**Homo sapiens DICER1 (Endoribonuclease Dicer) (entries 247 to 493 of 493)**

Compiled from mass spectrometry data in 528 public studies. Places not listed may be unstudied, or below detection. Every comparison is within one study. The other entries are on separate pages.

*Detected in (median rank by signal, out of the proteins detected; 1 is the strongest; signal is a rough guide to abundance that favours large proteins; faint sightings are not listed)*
Huh7 cells | no. 3900 of 8200 (5 studies, 2700 to 4200)
SUM159PT cells | no. 3500 of 6400 (3 studies, 1500 to 4000)
skin fibroblasts | no. 2800 of 4100 (1 study)
bronchial epithelial cells (Homo sapiens with Severe acute respiratory syndrome coronavirus 2) | no. 3200 of 5400 (1 study)
JeKo-1 cells | no. 3300 of 5500 (1 study)
A-498 cells | no. 3800 of 7400 (1 study)
HCT116 cells | no. 3600 of 6700 (13 studies, middle half 2800 to 3900)
A549 cells | no. 3800 of 7300 (17 studies, middle half 3200 to 4100)
T cells | no. 3000 of 4800 (2 studies, 2600 to 3500)
pancreatic cancer cells | no. 3500 of 6300 (3 studies, 1100 to 4200)
GAMG cells | no. 3600 of 6600 (1 study)
HCT-15 cells | no. 3300 of 5400 (1 study)
Hs 578T cells | no. 3300 of 5500 (1 study)
SK-MEL-239 cells | no. 3100 of 4700 (1 study)
cultured cancer cells | no. 4100 of 8300 (1 study)
retinal pigment epithelium | no. 3800 of 7100 (1 study)
SKOV3-IP1 cells | no. 3600 of 6300 (1 study)
HT-29 cells | no. 4000 of 7500 (3 studies, 3200 to 6300)
adrenal gland | no. 3600 of 6300 (1 study)
U1 cells (Homo sapiens with Human immunodeficiency virus 1) | no. 3700 of 6400 (1 study)
Ishikawa cells | no. 3800 of 6800 (1 study)
NT2-D1 cells | no. 3300 of 4800 (1 study)
colon organoids | no. 3500 of 5400 (2 studies, 2100 to 4900)
induced hepatocytes | no. 3600 of 5900 (1 study)
AML cells | no. 3600 of 5800 (2 studies, 3600 to 3700)
iPSC-derived retinal pigment epithelium | no. 4100 of 7600 (1 study)
MCF10A cells | no. 4100 of 7300 (4 studies, 1300 to 5700)
hepatocytes | no. 3500 of 5200 (1 study)
KM12 cells | no. 3900 of 6700 (1 study)
NCI-H660 cells | no. 4700 of 9500 (1 study)
OPM-2 cells | no. 4400 of 8100 (1 study)
skin organoid epidermis | no. 4100 of 7100 (1 study)
vertebra bone marrow | no. 3600 of 5400 (1 study)
iPSC-derived dopaminergic neurons | no. 4600 of 8800 (1 study)
SK-N-BE(2) cells | no. 4000 of 6600 (2 studies, 3200 to 4800)
PC-3 cells | no. 4100 of 7000 (4 studies, 920 to 5300)
telencephalic organoids | no. 3800 of 5900 (1 study)
pancreatic islets | no. 4100 of 6900 (1 study)
LNCaP cells | no. 4300 of 7600 (2 studies, 4100 to 4600)
bone marrow plasma cells | no. 3800 of 5900 (1 study)
BT-549 cells | no. 4300 of 7200 (2 studies)
AsPC-1 cells | no. 4100 of 6700 (1 study)
Jurkat cells | no. 4400 of 7500 (7 studies, 890 to 5500)
U-87 MG cells | no. 4500 of 7900 (2 studies, 3400 to 5600)
synovial membrane | no. 4200 of 7000 (1 study)
NB1 cells | no. 4700 of 8300 (2 studies, 3500 to 5900)
liver | no. 4300 of 6900 (2 studies, 3800 to 4700)
cultured adipocytes | no. 4000 of 6000 (1 study)
microglia | no. 4400 of 7200 (1 study)
SK-MEL-2 cells | no. 4200 of 6600 (1 study)
sperm | no. 4300 of 6800 (2 studies, 3500 to 5000)
BLM cells | no. 4500 of 7700 (1 study)
peripheral blood leukemia cells | no. 3800 of 5500 (1 study)
VCaP cells | no. 4400 of 7100 (1 study)
iPSC-derived midbrain dopaminergic neurons | no. 4300 of 6800 (2 studies, 3600 to 4900)
EGI-1 cells | no. 3900 of 5800 (1 study)
22Rv1 cells | no. 4500 of 7300 (1 study)
neurons | no. 4000 of 5800 (1 study)
glioblastoma cells | no. 4900 of 8700 (2 studies, 3500 to 6200)
colon goblet cells | no. 4300 of 6800 (1 study)
SK-MEL-147 cells | no. 4700 of 8000 (1 study)
ovarian tumor | no. 4400 of 6800 (2 studies)
BJ-5ta cells | no. 4300 of 6400 (1 study)
metastatic pancreatic ductal adenocarcinoma tumor | no. 4500 of 7000 (1 study)
gastric cancer cell lines | no. 4600 of 7500 (1 study)
LPS141 cells | no. 4900 of 8200 (1 study)
A431 cells | no. 4800 of 8000 (2 studies, 4200 to 5400)
HPAC cells | no. 4200 of 6100 (1 study)
U2OS cells | no. 4700 of 7600 (7 studies, 3300 to 5700)
kidney | no. 4300 of 6400 (1 study)
NCI-H1975 cells | no. 4800 of 7900 (1 study)
valve interstitial cells | no. 4700 of 7600 (1 study)
LNCaP AI cells | no. 4400 of 6700 (1 study)
OV231 cells | no. 4600 of 7200 (1 study)
DLD-1 cells | no. 5100 of 8900 (3 studies, 3500 to 5200)
melanoma | no. 4800 of 7400 (2 studies, 4400 to 5100)
cardiac organoids | no. 4500 of 6600 (1 study)
MelJuSo cells | no. 4600 of 6700 (1 study)
Merkel cell carcinoma xenograft tumor (Homo sapiens with Mus musculus) | no. 5800 of 11000 (1 study)
MEG-01 cells | no. 4800 of 7300 (2 studies, 4800 to 4900)
hippocampal graft (Homo sapiens with Mus musculus) | no. 5000 of 7600 (1 study)
HUVEC | no. 5000 of 7500 (4 studies, 3900 to 5900)
MFM223 and MDA-MB-231 cells | no. 4800 of 6900 (1 study)
prefrontal cortex | no. 5400 of 8500 (1 study)
leukemic stem/progenitor cells | no. 5200 of 7800 (1 study)
endothelial colony forming cells | no. 5400 of 8300 (1 study)
dermal fibroblasts | no. 5100 of 7500 (2 studies, 4400 to 5800)
medulloblastoma | no. 5500 of 8200 (1 study)
cardiac endothelial cells | no. 5600 of 8400 (1 study)
lung endothelial cells | no. 5700 of 8500 (1 study)
medulloblastoma tumor | no. 5600 of 8300 (1 study)
kidney endothelial cells | no. 5700 of 8500 (1 study)
liver endothelial cells | no. 5700 of 8400 (1 study)
blood outgrowth endothelial cells | no. 5700 of 8300 (1 study)
mobilized peripheral blood CD34+ cells | no. 5700 of 8300 (1 study)
brain endothelial cells | no. 5800 of 8500 (1 study)
aortic endothelial cells | no. 6000 of 8600 (1 study)
colorectal tumor | no. 6500 of 10000 (1 study)

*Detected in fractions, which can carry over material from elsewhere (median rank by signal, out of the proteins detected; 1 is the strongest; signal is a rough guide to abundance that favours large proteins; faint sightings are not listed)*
RPE1 cells, DNA-protein cross-links | no. 90 of 2200 (1 study)
HEK293T cells, microsomes | no. 470 of 6400 (1 study)
HEK293 cells, polysome fractions 9-10 | no. 590 of 2900 (1 study)
fibroblasts, organelles (Homo sapiens with Murine respirovirus) | no. 1200 of 6700 (1 study)
fibroblasts, organelles | no. 1300 of 6700 (1 study)
fibroblasts, cytosol | no. 1400 of 6100 (1 study)
fibroblasts, cytosol (Homo sapiens with Murine respirovirus) | no. 1400 of 5900 (1 study)

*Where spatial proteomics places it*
high-density nucleosol, including ribosome | HCC827 cells, MCF7 cells, NCI-H322 cells
nucleus (UniProt gives cytoplasm and perinuclear region) | U2OS cells, NCI-H1975 cells

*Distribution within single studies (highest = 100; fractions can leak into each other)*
biliary tract cancer cell lines 100, upper aerodigestive tract cancer cell lines 61, soft tissue cancer cell lines 61, haematopoietic and lymphoid cancer cell lines 59, down to prostate cancer cell lines 34
CAL-51 cells 100, MCF7 cells 78, BT-20 cells 58, HCC1419 cells 58, down to T47D cells 45
SUM185PE cells 100, MDA-MB-231 cells 68, MDA-MB-468 cells 55, HCC2157 cells 49, down to HCC1599 cells 39
SET-2 cells 100, RS4;11 cells 71, KG-1a cells 67, HEL92.1.7 cells 63, down to HL-60 cells 24
P12-ICHIKAWA cells 100, MOLT-13 cells 92, PEER cells 89, BE-13 cells 89, down to COG-LL-355h cells 41
HEK293T cells 100, CAL-33 cells 76, Jurkat cells 55, SK-N-AS cells 37
HEK293T cells 100, HCT116 cells 59, RPE1 cells 44, U2OS cells 40
MCF7 cells 100, A431 cells 61, SK-MEL-2 cells 57, NCI-H2030 cells 52, down to K562 cells 23
SW1990 cells 100, PANC-1 cells 92, AsPC-1 cells 34, HPAC cells 29, down to Panc 10.05 cells 1
SNU-387 cells 100, HepG2 cells 92, SNU-182 cells 81, Hep3B cells 57, down to PH5CH-LTm cells 10
fractions of HEK293T cells: microsomes 100, REEP5-positive ER membrane vesicles 53, whole 45
fractions of HEK293T cells: microsomes 100, whole 34, SEC61b-positive ER membrane vesicles 32

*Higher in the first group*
adrenocortical tumour vs normal adrenal tissue [adrenal gland tissue from children]: 2.6x (n=32)
EBV infection (2 days) vs uninfected [primary B cells isolated from human peripheral blood and cultured]: 1.4x (n=3)
EBV infection (4 days) vs uninfected [primary B cells isolated from human peripheral blood and cultured]: 1.9x (n=3)
EBV infection (7 days) vs uninfected [primary B cells isolated from human peripheral blood and cultured]: 1.8x (n=3)
EBV infection (14 days) vs uninfected [primary B cells isolated from human peripheral blood and cultured]: 1.7x (n=3)
EBV infection (28 days) vs uninfected [primary B cells isolated from human peripheral blood and cultured]: 1.8x (n=3)
BRG1 knockout after 8 months vs early time point [human HCT116 colorectal cancer cells]: 1.3x (n=2)
Ngn2-induced neurons (18 days) vs hiPSCs [human hiPSC-derived Ngn2-induced neurons vs human hiPSCs]: 1.8x (n=2)
day 2 vs day 0 of neuronal differentiation [H9 human embryonic stem cells differentiating into induced neurons by NGN2 induction]: 1.3x (n=2)
day 4 vs day 0 of neuronal differentiation [H9 human embryonic stem cells differentiating into induced neurons by NGN2 induction]: 1.4x (n=2)
day 6 vs day 0 of neuronal differentiation [H9 human embryonic stem cells differentiating into induced neurons by NGN2 induction]: 1.5x (n=2)
day 8 vs day 0 of neuronal differentiation [H9 human embryonic stem cells differentiating into induced neurons by NGN2 induction]: 1.5x (n=2); this study has 2 more such comparisons
9 days of differentiation vs undifferentiated iPSCs [human iPSC-derived NGN2-induced glial-free excitatory neurons (igNeurons) differentiated from iPSCs]: 2.8x (n=3)
day 40 neurons vs undifferentiated iPSCs [human iPSC-derived NGN2-induced glial-free excitatory neurons (igNeurons) differentiated from iPSCs]: 2.2x (n=3)
day 7 of neuronal induction vs undifferentiated iPSCs [human iPSC-derived cells carrying doxycycline-inducible NGN2, cultured feeder-free]: 1.8x (n=3)
day 14 of neuronal induction vs undifferentiated iPSCs [human iPSC-derived cells carrying doxycycline-inducible NGN2, cultured feeder-free]: 1.6x (n=3)
iPSC 201B7 vs parental dermal fibroblasts [human induced pluripotent stem cells 201B7 vs human dermal fibroblasts HDF1388 in culture]: 2.8x (n=3)
JC polyomavirus infection (day 21) vs mock infection [small extracellular vesicles from the supernatant of human iPSC-derived astrocytes]: 7.9x (n=4)
JC polyomavirus infection (day 28) vs mock infection [small extracellular vesicles from the supernatant of human iPSC-derived astrocytes]: 5.9x (n=4)
day 17 of differentiation vs day 0 [human induced pluripotent stem cells differentiated into keratinocytes in culture]: 1.8x (n=5)
day 3 of neuronal differentiation vs undifferentiated iPSCs [human KOLF2.1J iPSCs differentiated into neurons in culture]: 1.6x (n=5)
day 7 of neuronal differentiation vs undifferentiated iPSCs [human KOLF2.1J iPSCs differentiated into neurons in culture]: 1.6x (n=5)
day 10 of neuronal differentiation vs undifferentiated iPSCs [human KOLF2.1J iPSCs differentiated into neurons in culture]: 1.6x (n=5)
day 14 of neuronal differentiation vs undifferentiated iPSCs [human KOLF2.1J iPSCs differentiated into neurons in culture]: 1.7x (n=5)
day 21 of neuronal differentiation vs undifferentiated iPSCs [human KOLF2.1J iPSCs differentiated into neurons in culture]: 1.6x (n=5)
day 3 vs day 0 of doxycycline-induced NGN3 differentiation [human NGN3-inducible iPSC-derived neurons (NGN3m line) differentiated in culture]: 1.7x (n=3)
day 5 vs day 0 of doxycycline-induced NGN3 differentiation [human NGN3-inducible iPSC-derived neurons (NGN3m line) differentiated in culture]: 1.7x (n=3)
tamoxifen-resistant (TAMR) vs parental, both serum-starved and unstimulated [human MCF7 breast cancer cells]: 1.6x (n=3)
day 21 neural stem cells vs day 0 iPSCs [3D neural stem cell spheroids derived from human SBAD2 iPSCs by neural induction vs human SBAD2 induced pluripotent stem cells]: 4x (n=5)
signet ring carcinoma cells vs non-cancerous epithelial cells [laser-microdissected cells from formalin-fixed prostate tissue of a patient with signet ring cell carcinoma]: 1.8x (n=3)
rosiglitazone vs DMSO (4 days) [in vitro differentiated human SGBS adipocytes]: 1.5x (n=4)
rosiglitazone vs DMSO (8 days) [in vitro differentiated human SGBS adipocytes]: 1.7x (n=3)
heterozygous USP7 knockout vs wild type, differentiated [human SH-SY5Y neuroblastoma cells]: 1.8x (n=3)
differentiated vs undifferentiated, wild type [human SH-SY5Y neuroblastoma cells]: 4.2x (n=3)
8 days vs 0 min of differentiation [human pluripotent stem cells differentiating into cerebral organoids]: 1.5x (n=4)
etoposide-resistant WERI-ETOR vs parental WERI-RB1 [human WERI-RB1 retinoblastoma cells]: 1.7x (n=5)

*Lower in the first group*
CR-1-31-B (10 nM, 36 h) vs DMSO [human A375 melanoma cells]: 1.5x (n=4)
cortical organoids (IDMA medium) vs undifferentiated iPSCs [10-week cortical organoids differentiated from human induced pluripotent stem cells vs human induced pluripotent stem cells (UCLiOO017-A-1 line)]: 2x (n=3)
cortical organoids (BrainPhys medium) vs undifferentiated iPSCs [10-week cortical organoids differentiated from human induced pluripotent stem cells vs human induced pluripotent stem cells (UCLiOO017-A-1 line)]: 2.8x (n=3)
5 µM FRB56 vs untreated [patient-derived GNS166 glioma stem cells cultured as adherent neural stem cell cultures]: 1.6x (n=4)
IFNα2a vs untreated, in USP18 knockout [human HAP1 cells]: quantified only in KO (n=3)
indisulam (24 h) vs DMSO [human HCT116 cells]: 1.6x (n=6)
MRPS27 knockout vs wild type [human HEK293 cells]: 1.6x (n=4)
AIFM1 knockout vs wild type [AIFM1 complex size-exclusion fractions (100-200 kDa) of lysates from human HEK293T cells]: quantified only in Wild type (n=4)
PHD2 and GSTP1 double knockout vs control [human HT29 colorectal cancer cells]: 1.5x (n=3)
DMAG-17 (3 days) vs untreated [proliferative early-passage human IMR90 lung fibroblasts]: 1.6x (n=3)
day 60 vs day 5 of maturation, wild type [human iPSC-derived cardiomyocytes]: 4x (n=3)
day 60 vs day 5 of maturation, cTnC D65A mutant [human iPSC-derived cardiomyocytes]: 3x (n=3)
day 4 of differentiation vs day 0 iPSCs [human Ff-I01 iPSCs differentiated into hepatocyte-like cells in 2D culture]: 1.8x (n=2)
day 7 of differentiation vs day 0 iPSCs [human Ff-I01 iPSCs differentiated into hepatocyte-like cells in 2D culture]: 2.8x (n=3)
day 9 of differentiation vs day 0 iPSCs [human Ff-I01 iPSCs differentiated into hepatocyte-like cells in 2D culture]: 2.1x (n=3)
day 11 of differentiation vs day 0 iPSCs [human Ff-I01 iPSCs differentiated into hepatocyte-like cells in 2D culture]: 1.7x (n=3); this study has 3 more such comparisons
lymphocyte-rich hepatocellular carcinoma vs adjacent normal tissue [formalin-fixed paraffin-embedded liver tissue from patients with hepatocellular carcinoma]: 1.9x (n=13)
LNCaP prostate cancer cells vs benign RWPE-1 cells, both in MEM [human LNCaP prostate cancer cells vs human RWPE-1 benign prostate epithelial cells]: 2x (n=3)
co-culture with neural progenitor cells vs spheroids alone [human MCF-7 breast cancer cells FACS-sorted from 3D spheroids]: 1.3x (n=4)
STARD7 shRNA knockdown vs control shRNA [human MCF7 breast cancer cells]: 1.6x (n=3)
IGF1 supplementation vs none, day 5 of differentiation [primary human myotubes differentiated in culture from skeletal muscle myoblasts in serum-free medium]: 4.5x (n=4)
day 10 vs day 1 of differentiation, without IGF1 [primary human myotubes differentiated in culture from skeletal muscle myoblasts in serum-free medium]: 3.1x (n=4)
day 10 vs day 1 of differentiation, with IGF1 [primary human myotubes differentiated in culture from skeletal muscle myoblasts in serum-free medium]: 2.7x (n=4)
day 120 vs day 40 in hSYN1::dTomato+ neurons [hSYN1::dTomato-positive cells FACS-sorted from telencephalic organoids grown from human H9 dual reporter stem cells]: 1.9x (n=3)
doxycycline-induced CDS2 knockout vs DMSO vehicle [human OMM2.5 uveal melanoma cells expressing Cas9 with a doxycycline-inducible CDS2 sgRNA]: 1.4x (n=3)
PC3 prostate cancer cells vs benign RWPE-1 cells, both in MEM [human PC3 prostate cancer cells vs human RWPE-1 benign prostate epithelial cells]: 1.6x (n=3)
STAU1 knockdown vs control [human RD embryonal rhabdomyosarcoma cells]: 1.5x (n=3)
day 18 vs day 0 of neuronal induction, 2D culture [human ReNcell neural stem cells differentiated into neurons]: 1.4x (n=2)
differentiation for 10 days vs undifferentiated, wild type [human SH-SY5Y neuroblastoma cells]: 1.7x (n=3)
SW620 vs SW480 cells [human SW620 colorectal adenocarcinoma cells vs human SW480 colorectal adenocarcinoma cells]: 1.9x (n=3)

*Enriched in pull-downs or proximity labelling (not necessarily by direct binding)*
FLAG-SPSB1 pull-down vs empty vector pull-down [anti-FLAG pull-downs from human 293FT cells]: 3.3x (n=4)
FLAG-RSK3 pull-down vs empty FLAG vector pull-down [anti-FLAG pull-downs from human 293GP cells]: quantified only in FLAG-RSK3 (n=3)
V5-CT45 pull-down vs V5 alone [anti-V5 pull-downs from human COV318 ovarian cancer cells]: quantified only in COV318 V5-CT45 (n=3)
FLAG-DICER pull-down vs empty vector pull-down, both with control siRNA [anti-FLAG pull-downs from human cultured cells]: 270x (n=3)
ADAR1 p110 wild-type bait vs GFP control bait, no interferon [tagged-bait pull-downs from human Flp-In T-REx 293 cells]: quantified only in p110 WT untreated (n=3)
BirA-ADAR1 p110 vs BirA-GFP, untreated [BioID proximity-labeling pull-downs from human Flp-In T-REx 293 cells]: quantified only in p110 untreated (n=3)
One-STrEP-LGP2 pull-down vs One-STrEP-Cherry pull-down [Strep-tag pull-downs from human HEK293 cells]: quantified only in LGP2 bait (n=3)
wild-type iRhom2-3xHA pull-down vs GFP control [anti-HA immunoprecipitates from human HEK293 cells stably expressing GFP or HA-tagged mouse iRhom2]: quantified only in wild-type iRhom2 (n=3)
BirA*-FLAG-HDLBP induced (doxycycline) vs uninduced, both with biotin [streptavidin pull-downs of biotinylated proteins from human HEK293 Flp-In T-REx cells carrying BirA*-FLAG-HDLBP]: quantified only in HDLBP BioID (n=2)
wild-type HA-N-MYC pull-down vs control pull-down [anti-HA pull-downs from human HEK293 cells]: 2.7x (n=2)
P44L HA-N-MYC pull-down vs control pull-down [anti-HA pull-downs from human HEK293 cells]: 3.4x (n=2)
FNIP2 pull-down vs empty vector [affinity pull-downs from human HEK293 cells]: quantified only in FNIP2 bait (n=3)
eGFP-FAN1 pull-down vs parental cells without GFP-FAN1 [GFP-Trap pull-downs from nuclear-enriched extracts of human HEK293 Flp-In T-REx cells]: quantified only in eGFP-FAN1 bait (n=4)
anti-SSBP1 antibody vs control IgG [antibody-guided proximity-labeling pull-downs from human HEK293T cells]: 5.6x (n=3)
anti-HA DICER IP vs anti-MYC control IP, both mock-infected [immunoprecipitates from Dicer-knockout HEK293T cells stably expressing FLAG-HA-tagged human DICER]: 450x (n=2, technical repeats)
GFP-TRIB3 pull-down vs GFP alone [anti-GFP pull-downs from human HEK293T cells transiently expressing GFP-fusion proteins]: 9.8x (n=3)
GFP-TRIB3 N-terminal deletion pull-down vs GFP alone [anti-GFP pull-downs from human HEK293T cells transiently expressing GFP-fusion proteins]: 5.7x (n=3)
GFP-TRIB3 C-terminal deletion pull-down vs GFP alone [anti-GFP pull-downs from human HEK293T cells transiently expressing GFP-fusion proteins]: 12x (n=3)
APEX2-SEC12 vs APEX2 alone, in TECPR2 mutant cells [human 293T cells expressing APEX2 alone or APEX2-tagged ER exit site components]: quantified only in MUT SEC12 (n=4)
APEX2-SEC13 vs APEX2 alone, in TECPR2 mutant cells [human 293T cells expressing APEX2 alone or APEX2-tagged ER exit site components]: quantified only in MUT SEC13 (n=4)
APEX2-SEC24A vs APEX2 alone, in TECPR2 mutant cells [human 293T cells expressing APEX2 alone or APEX2-tagged ER exit site components]: quantified only in MUT SEC24A (n=4)
APEX2-SEC31A vs APEX2 alone, in TECPR2 mutant cells [human 293T cells expressing APEX2 alone or APEX2-tagged ER exit site components]: quantified only in MUT SEC31A (n=4)
full-length HA-NS1 (PR8, S103/I106, G184) pull-down vs untransfected control [anti-HA pull-downs from human HEK293T cells]: quantified only in NS1 R/SI/G (n=4)
full-length HA-NS1 (F103/M106, G184) pull-down vs untransfected control [anti-HA pull-downs from human HEK293T cells]: quantified only in NS1 R/FM/G (n=4)
NUDT5 Y74F-3xFlag pull-down vs untagged control pull-down [anti-FLAG pull-downs from human HEK293T cells]: 2.4x (n=3, technical repeats)
TYK2-TurboID vs TurboID-GFP-NES, both with IFN-α2 for 20 min [streptavidin pull-downs of biotinylated proteins from human MRC-5/hTERT lung fibroblasts expressing TurboID fusions]: 9.4x (n=3)
HA-AURORA A pull-down vs empty vector control [anti-HA immunoprecipitates from thymidine-synchronized S-phase human MV4-11 cells]: quantified only in AURKA bait (n=2)
HA-AURORA A pull-down vs empty vector control, both with RNase treatment [anti-HA immunoprecipitates from thymidine-synchronized S-phase human MV4-11 cells]: quantified only in AURKA bait +RNase (n=2)
TMEM9B-AS1 RNA pull-down vs negative control RNA pull-down [RNA pull-downs from differentiated primary human skeletal muscle myotubes]: quantified only in TMEM9B-AS1 RNA (n=3)
BirA-KINDLIN3 vs wild type, both with biotin [streptavidin pull-downs from human NB4 promyelocytic leukemia cells differentiated with ATRA for 7 days]: quantified only in BirA-KINDLIN3 + biotin (n=3)
vA-202 lncRNA pull-down vs beads-only control [streptavidin bead pull-downs from human ovarian cancer epithelial cell lysate]: quantified only in vA-202 RNA (n=3)
V5-CT45 pull-down vs V5 alone [anti-V5 pull-downs from human OVCAR5 ovarian cancer cells]: quantified only in OVCAR5 V5-CT45 (n=3)
APEX2-CCNF biotinylation with biotin-phenol vs without biotin-phenol [streptavidin pull-downs from human SH-SY5Y cells stably expressing myc-APEX2-CCNF]: quantified only in with biotin-phenol (n=3)

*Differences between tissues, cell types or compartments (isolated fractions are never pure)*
nucleus vs cytosol, resting cells [Homo sapiens CD4+ T cells]: 2.5x lower (n=3)
membrane/organelle fraction vs cytosol, resting cells [Homo sapiens CD4+ T cells]: 1.6x lower (n=3)
nucleus vs cytoplasm in mock-infected cells [Homo sapiens cultured cells]: 4x higher (n=4)
cultured fibroblasts vs cultured keratinocytes [Homo sapiens]: 7.4x higher (n=5)
nuclear fraction vs cytoplasmic fraction [Homo sapiens HEK293F cells]: 1.9x lower (n=4)
microsomes vs cell lysate [human HEK293T cells expressing cleavable epitope-tagged REEP5]: 2.1x higher (n=3)
microsomes vs cell lysate [human HEK293T cells expressing cleavable epitope-tagged SEC61b]: 2.9x higher (n=3)
HT-29 cells vs iPSCs [Homo sapiens]: 1.5x lower (n=3)
nucleus vs whole cell input [human neural stem cells]: 1.6x lower (n=4)
nucleus vs cytosol [human neural stem cells]: 1.9x lower (n=4)

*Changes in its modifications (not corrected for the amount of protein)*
K1019 acetylation (Q9UPY3): MS-275 (3 µM, 24 h) vs untreated [human HAP1 cells]: 1.7x higher (n=3)
S1016 phosphorylation (Q9UPY3): 10% serum (10 min) vs untreated [human HepG2 cells]: 26x lower (n=4)
S1142 phosphorylation (Q9UPY3): 10% serum (10 min) vs untreated [human cardiac myocytes (HCM) in culture]: 2.8x higher (n=4)
S1142 phosphorylation (Q9UPY3): Prostetin (250 nM, 1 h) vs DMSO, both stimulated with bFGF [human D425 medulloblastoma cells]: 1.5x lower (n=3)
S1142 phosphorylation (Q9UPY3): 10% serum (10 min) vs untreated [human HaCaT cells]: 17x higher (n=4)
S1160 phosphorylation (Q9UPY3): hypoxia and glucose deprivation vs normoxia and glucose-replete [human 5637 bladder cancer cells]: 2.4x lower (n=3)
S1160 phosphorylation (Q9UPY3): MRTX1257 (24 h) vs DMSO [human NCI-H358 lung cancer cells]: 1.4x lower (n=4)
S1160 phosphorylation (Q9UPY3): MRTX1257 (24 h) vs DMSO [human MIA PaCa-2 pancreatic cancer cells]: 2x lower (n=4)
S1160 phosphorylation (Q9UPY3): copanlisib (24 h) vs vehicle control (24 h) [human pancreatic ductal adenocarcinoma cells]: 2.2x lower (n=3)
S1160 phosphorylation (Q9UPY3): copanlisib plus subasumstat (24 h) vs vehicle control (24 h) [human pancreatic ductal adenocarcinoma cells]: 2.2x lower (n=3)
S1160 phosphorylation (Q9UPY3): MRTX1257 (24 h) vs DMSO [human SW837 colorectal cancer cells]: 1.5x lower (n=4)
S1460 phosphorylation (Q9UPY3): 10% serum (10 min) vs untreated [human HaCaT cells]: 4.4x higher (n=4)
S1470 phosphorylation (Q9UPY3): 30 min anti-IgM stimulation vs unstimulated, both with DMSO solvent [human BL-2 Burkitt lymphoma cells]: 1.9x higher (n=2)
S1470 phosphorylation (Q9UPY3): 10% serum (10 min) vs untreated [human DLD-1 cells]: 3.6x higher (n=4)
S1852 phosphorylation (Q9UPY3): DYRK1A(WT)-SFB overexpression vs parental [human RPE-1 retinal pigment epithelial cells]: 2.5x higher (n=4)
S1852 phosphorylation (Q9UPY3): kinase-dead DYRK1A(K188R)-SFB vs wild-type DYRK1A-SFB overexpression [human RPE-1 retinal pigment epithelial cells]: 2.4x lower (n=4)
Y1438 phosphorylation (Q9UPY3): 30 min anti-IgM stimulation vs unstimulated, both with DMSO solvent [human BL-2 Burkitt lymphoma cells]: 1.7x higher (n=2)
Y1479 phosphorylation (Q9UPY3): 30 min anti-IgM stimulation vs unstimulated, both with DMSO solvent [human BL-2 Burkitt lymphoma cells]: 1.5x higher (n=2)
Y1479 phosphotyrosine (Q9UPY3): BTK L528W vs wild-type BTK, both DMSO-treated [human TMD8 lymphoma cells expressing BTK]: 1.4x higher (n=2)